Sus scrofa MYL12A (Myosin light chain 12A)

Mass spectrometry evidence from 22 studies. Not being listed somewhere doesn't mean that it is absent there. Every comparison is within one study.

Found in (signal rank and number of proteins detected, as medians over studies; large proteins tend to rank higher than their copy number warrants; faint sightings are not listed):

- lung: rank 45 of 4600 (1 study)
- glomerulus: rank 69 of 1400 (1 study)
- proximal colon: rank 120 of 3500 (1 study)
- anterior pituitary cells: rank 170 of 6400 (1 study)
- distal colon: rank 130 of 3200 (1 study)
- cecum: rank 140 of 3500 (1 study)
- endometrium: rank 180 of 5100 (1 study)
- breast: rank 130 of 2200 (1 study)
- jejunum: rank 180 of 3500 (1 study)
- longissimus dorsi muscle: rank 240 of 5100 (1 study)
- granulosa cells: rank 210 of 3100 (1 study)
- stomach fundus: rank 220 of 2400 (1 study)
- stomach pylorus: rank 340 of 3000 (1 study)
- heart left ventricle: rank 390 of 3500 (1 study)
- skeletal muscle: rank 230 of 780 (1 study)
- heart: rank 390 of 1400 (1 study)
- liver: rank 660 of 3700 (2 studies, 630 to 700)
- heart: rank 540 of 2400 (1 study)
- small intestine submucosa: rank 410 of 1300 (1 study)
- kidney: rank 730 of 3300 (1 study)
- ileum: rank 740 of 3300 (1 study)
- duodenum: rank 800 of 3500 (1 study)
- right ventricle: rank 970 of 5000 (1 study)
- left ventricle: rank 1100 of 5000 (1 study)
- pancreas: rank 1400 of 6000 (1 study)
- right atrium: rank 1400 of 5200 (1 study)
- vocal fold: rank 790 of 1600 (1 study)
- left atrium: rank 1600 of 5200 (1 study)
- IPEC-J2 cells (Sus scrofa with Salmonella enterica): rank 1000 of 2100 (1 study)
- skeletal muscle: rank 1300 of 3000 (1 study)
- IPEC-J2 cells: rank 1100 of 2000 (1 study)

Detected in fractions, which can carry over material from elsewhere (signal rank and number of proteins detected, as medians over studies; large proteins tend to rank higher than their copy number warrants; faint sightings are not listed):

- stomach, decellularized extracellular matrix: rank 71 of 660 (1 study)
- small intestine, decellularized extracellular matrix: rank 95 of 730 (1 study)
- small intestine, extracellular matrix: rank 150 of 700 (1 study)

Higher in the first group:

- backfat of Ningxiang barrow pigs | 360 days vs 60 days of age | 1.3× (n=3)
- skeletal muscle (tibialis cranialis) of 3.5-month-old pigs | Duchenne muscular dystrophy model (DMD exon 52 deletion) vs wild type | 1.5× (n=3)